**Tryptase beta-2 (TPSB2) in Homo sapiens**

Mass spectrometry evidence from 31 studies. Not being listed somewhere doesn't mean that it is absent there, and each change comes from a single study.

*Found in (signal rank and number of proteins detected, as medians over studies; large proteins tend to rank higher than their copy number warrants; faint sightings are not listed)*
dermis | #84 of 1800 (2 studies, 72 to 95)
synovial membrane | #320 of 7000 (1 study)
head and neck squamous cell carcinoma tumor | #410 of 9200 (1 study)
fibroblastic foci | #260 of 2700 (1 study)
sural nerve | #280 of 920 (1 study)
coronary artery | #290 of 880 (1 study)
oral squamous cell carcinoma | #710 of 4600 (1 study)
mammary gland | #330 of 950 (1 study)
mitral valve | #470 of 1900 (2 studies, 170 to 760)
interventricular septum | #1100 of 5400 (1 study)
bronchoalveolar lavage fluid | #1100 of 4600 (1 study)
pancreatic neuroendocrine neoplasm | #1400 of 7000 (1 study)
epithelium overlying fibroblastic foci | #880 of 2500 (1 study)
honeycomb cyst airway | #1000 of 3500 (1 study)
alveoli | #670 of 1400 (1 study)
craniopharyngioma | #1200 of 3600 (1 study)
skeletal muscle fibers | #860 of 1700 (4 studies, 700 to 1000)
breast | #760 of 1200 (1 study)
tumor interstitial fluid | #1300 of 2200 (1 study)
right atrium | #2300 of 5200 (1 study)
kidney cortex | #2500 of 6200 (1 study)
U937 cells | #2600 of 4400 (1 study)
pleura | #3700 of 5500 (1 study)

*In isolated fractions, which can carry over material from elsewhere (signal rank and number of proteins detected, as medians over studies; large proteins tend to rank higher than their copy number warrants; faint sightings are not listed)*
skin, amyloid fibril extract | #30 of 1900 (1 study)
skin, cellular extract | #180 of 1500 (1 study)
appendix, lysosome-enriched fraction | #370 of 2100 (1 study)
stomach, ultrafiltrate below 10 kDa | #480 of 1700 (1 study)

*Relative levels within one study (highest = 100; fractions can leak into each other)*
stromal vascular fraction 100, white adipose tissue 33, adipocytes 5

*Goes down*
primary colorectal carcinoma vs normal adjacent mucosa, in colon tissue of patients with metastatic colorectal cancer: 18x (n=4)
liver metastasis vs normal adjacent colon mucosa, in liver tissue of patients with metastatic colorectal cancer vs colon tissue of patients with metastatic colorectal cancer: 140x (n=4)
lung adenocarcinoma vs matched adjacent normal lung, in surgically resected lung tissue from lung adenocarcinoma patients: 4.9x (n=22)

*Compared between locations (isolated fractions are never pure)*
primary adipocytes vs stromal vascular fraction, in Homo sapiens: 21x lower (n=7)
epithelium overlying fibroblastic foci vs IPF alveoli, in laser-capture microdissected formalin-fixed lung tissue from humans: 5x lower (n=11)
whole adipose tissue vs stromal vascular fraction, in Homo sapiens: 2.9x lower (n=7)